== PF3D7_1232100, 60 kDa chaperonin, Plasmodium falciparum [Q8I0V3] ==

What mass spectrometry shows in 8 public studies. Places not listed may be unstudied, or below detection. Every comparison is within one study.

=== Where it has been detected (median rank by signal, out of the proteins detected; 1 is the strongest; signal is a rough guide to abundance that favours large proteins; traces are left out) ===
* gametocytes [rank 67 of 4300 (1 study)]
* cultured cells [rank 130 of 3500 (3 studies, 85 to 180)]
* cultured cells (Plasmodium falciparum with Homo sapiens) [rank 150 of 2500 (1 study)]
* asexual blood stage (Plasmodium falciparum with Homo sapiens) [rank 260 of 5900 (1 study)]
* stage V gametocytes [rank 620 of 2300 (1 study)]

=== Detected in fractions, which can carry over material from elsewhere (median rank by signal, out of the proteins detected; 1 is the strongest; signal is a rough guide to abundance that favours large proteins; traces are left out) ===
* gametocytes, 35-45% sucrose fraction [rank 130 of 1700 (1 study)]
* gametocytes, 25-35% sucrose fraction [rank 160 of 1600 (1 study)]
* gametocytes, 45-60% sucrose fraction [rank 210 of 1700 (1 study)]

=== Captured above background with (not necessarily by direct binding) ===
* BDP1-GFP pull-down vs control beads — GFP-trap pull-downs from nuclear extract of mixed-stage asexual Plasmodium falciparum 3D7 parasites — 4.4× (n=4)
* PF3D7_1451200-GFP pull-down vs control beads — GFP-trap pull-downs from nuclear extract of mixed-stage asexual Plasmodium falciparum 3D7 parasites — 2.6× (n=4)